== Atp5pb, ATP synthase peripheral stalk subunit b, mitochondrial in Rattus norvegicus ==

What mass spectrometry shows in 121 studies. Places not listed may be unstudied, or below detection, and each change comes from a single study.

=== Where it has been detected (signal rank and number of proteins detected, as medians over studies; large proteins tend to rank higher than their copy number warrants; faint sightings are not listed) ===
• glomerulus | rank 25 of 6200 (1 study)
• kidney tubules | rank 34 of 5900 (1 study)
• left ventricle | rank 59 of 5400 (1 study)
• atrial cardiomyocytes | rank 56 of 4400 (1 study)
• right ventricle | rank 53 of 3200 (2 studies, 49 to 57)
• right atrium | rank 80 of 5700 (1 study)
• left atrium | rank 83 of 5600 (1 study)
• heart left ventricle | rank 64 of 2800 (5 studies, 46 to 190)
• cerebellar white matter | rank 95 of 4900 (1 study)
• heart | rank 63 of 2100 (14 studies, middle half 49 to 120)
• cerebellum molecular layer | rank 99 of 5100 (1 study)
• lateral septum | rank 110 of 3800 (1 study)
• cerebral cortex | rank 130 of 3900 (1 study)
• medial amygdala | rank 140 of 4500 (1 study)
• heart ventricle | rank 96 of 2100 (1 study)
• cultured neuronal cells | rank 170 of 6300 (1 study)
• Sertoli cells | rank 150 of 4400 (1 study)
• cochlea | rank 110 of 2000 (1 study)
• nucleus accumbens | rank 200 of 5900 (2 studies, 150 to 240)
• spermatocytes | rank 170 of 4300 (1 study)
• spinal cord | rank 200 of 5500 (4 studies, 130 to 300)
• plantaris muscle | rank 90 of 1100 (1 study)
• kidney | rank 140 of 2900 (5 studies, 56 to 180)
• cortical neurons | rank 170 of 3300 (2 studies, 120 to 220)
• brain | rank 160 of 3000 (8 studies, middle half 140 to 180)
• primary hepatocytes | rank 140 of 2200 (1 study)
• muscle | rank 110 of 1400 (1 study)
• skeletal muscle | rank 160 of 2600 (2 studies, 110 to 220)
• spermatids | rank 220 of 4200 (1 study)
• cardiomyocytes | rank 200 of 3500 (4 studies, 52 to 990)
• gastrocnemius muscle | rank 72 of 400 (1 study)
• liver | rank 200 of 3000 (14 studies, middle half 130 to 280)
• frontal cortex | rank 280 of 5800 (2 studies, 230 to 330)
• neurointermediate lobe of pituitary | rank 330 of 7800 (1 study)
• hippocampus | rank 240 of 4000 (11 studies, middle half 210 to 290)
• neocortex | rank 220 of 3300 (1 study)
• prostate | rank 250 of 3900 (1 study)
• liver microtissues | rank 120 of 880 (1 study)
• INS-1E cells | rank 360 of 6300 (2 studies, 280 to 430)
• thymus | rank 280 of 3800 (1 study)
• ovary | rank 240 of 2400 (1 study)
• primitive heart tube | rank 470 of 7100 (1 study)
• medial prefrontal cortex | rank 380 of 4500 (1 study)
• INS-1 cells | rank 410 of 5000 (1 study)
• cardiomyocyte-neuron co-culture | rank 300 of 2500 (1 study)
• tibialis anterior muscle | rank 150 of 640 (1 study)
• biotube graft | rank 240 of 1600 (1 study)
• spinal dorsal horn | rank 250 of 1700 (1 study)
• RCS cells | rank 360 of 3400 (1 study)
• INS-1 832/13 cells | rank 380 of 3200 (1 study)
• NR8383 cells | rank 410 of 3700 (2 studies, 340 to 490)
• heart primordium | rank 630 of 7200 (1 study)
• colon | rank 320 of 1800 (1 study)
• blood | rank 280 of 1400 (1 study)
• oligodendrocyte precursor cells | rank 460 of 3400 (1 study)
• PC12 cells | rank 480 of 3600 (1 study)
• trigeminal ganglion | rank 590 of 4800 (1 study)
• testis | rank 470 of 3000 (4 studies, 410 to 610)
• bone marrow mesenchymal stromal cells | rank 750 of 7300 (1 study)
• tendon | rank 130 of 220 (1 study)
• ependymal cells | rank 320 of 1100 (1 study)
• lung | rank 690 of 5100 (3 studies, 620 to 710)
• C6 cells | rank 430 of 1100 (2 studies, 300 to 550)
• retina | rank 360 of 690 (1 study)
• cardiac fibroblasts | rank 750 of 2800 (1 study)
• NR8383 macrophages | rank 550 of 1300 (1 study)
• spleen | rank 790 of 2600 (1 study)
• visual cortex | rank 700 of 1900 (1 study)
• astrocytes | rank 890 of 2200 (2 studies, 360 to 1400)
• submandibular gland | rank 1300 of 4700 (1 study)

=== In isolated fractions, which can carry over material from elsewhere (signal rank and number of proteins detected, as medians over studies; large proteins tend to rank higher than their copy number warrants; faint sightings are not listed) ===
• kidney, mitochondria | rank 1 of 810 (1 study)
• right ventricle, mitochondria | rank 26 of 2500 (1 study)
• heart, mitochondria | rank 25 of 790 (1 study)
• INS-1E cells, membranes | rank 98 of 9300 (1 study)
• hippocampus, synaptosomes | rank 58 of 2100 (1 study)
• L6 myoblasts, membranes | rank 160 of 6200 (1 study)
• frontal cortex, synaptosomes | rank 200 of 6700 (1 study)
• cultured neurons, membranes | rank 160 of 2300 (1 study)
• striatum, membranes | rank 170 of 2400 (1 study)
• prefrontal cortex, synaptosomes | rank 160 of 1800 (1 study)
• hippocampus, synaptoneurosomes | rank 240 of 3800 (1 study)
• cardiomyocytes, membranes and myofilaments | rank 170 of 1500 (1 study)
• liver, microsomes | rank 330 of 5400 (1 study)
• INS-1E cells, nucleus | rank 930 of 9300 (1 study)
• spermatids, manchette | rank 470 of 1700 (1 study)

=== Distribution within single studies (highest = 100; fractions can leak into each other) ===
• right ventricle 100, left ventricle 87, left atrium 48, right atrium 45
• heart 100, skeletal muscle 62, kidney 35, brain 34, down to spleen 3
• kidney 100, skeletal muscle 61, testis 18, lung 15
• kidney 100, brain 80, liver 59, testis 31
• fractions of INS-1E cells: membranes 100, whole 37, nucleus 14, cytoplasm 2

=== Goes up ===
• 3 days of differentiation vs undifferentiated myoblasts, in membrane-enriched fraction of rat L6 myoblast cell line differentiated into myotubes: 1.4× (n=3)
• 7-day myotubes vs undifferentiated myoblasts, in membrane-enriched fraction of rat L6 myoblast cell line differentiated into myotubes: 1.7× (n=3)

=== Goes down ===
• 15 days vs day of myocardial infarction, untreated, in heart tissue of rats: 1.5× (n=3)
• pork protein diet vs casein diet, in liver of male Sprague-Dawley rats: 2.6× (n=10)

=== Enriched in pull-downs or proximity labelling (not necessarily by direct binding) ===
• AKAP2 immunoprecipitation vs control IgG, in anti-AKAP2 immunoprecipitations from primary rat cardiac fibroblasts: 2.1× (n=3)
• PDE3A1-mCherry pull-down vs mCherry alone, in RFP-Trap pull-downs from neonatal rat ventricular myocytes: 4.4× (n=3)

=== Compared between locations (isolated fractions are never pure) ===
• cardiac fibroblasts vs cardiomyocytes, in Rattus norvegicus: 4.6× lower (n=3)
• cytoplasm vs total lysate, in Rattus norvegicus INS-1E cells: 33× lower (n=3)
• membrane fraction vs total lysate, in Rattus norvegicus INS-1E cells: 2.1× higher (n=3)
• nucleus vs total lysate, in Rattus norvegicus INS-1E cells: 2.6× lower (n=3)
• kidney vs lung, in Rattus norvegicus: 6.9× higher (n=8, technical repeats)
• kidney vs liver, in Rattus norvegicus: 1.6× higher (n=3)
• left atrium vs left ventricle, in heart tissue of rats: 1.8× lower (n=3)
• lung vs kidney, in Rattus norvegicus: 7.3× lower (n=4)
• skeletal muscle vs liver, both fresh frozen, in Rattus norvegicus: 2.9× higher (n=4)
• right atrium vs right ventricle, in heart tissue of rats: 2× lower (n=3)
• leg muscle vs kidney, in Rattus norvegicus: 1.5× lower (n=4)
• testis vs liver, both fresh frozen, in Rattus norvegicus: 2.7× lower (n=4)
• testis vs kidney, in Rattus norvegicus: 5.4× lower (n=4)
• testis vs liver, in Rattus norvegicus: 1.8× lower (n=3)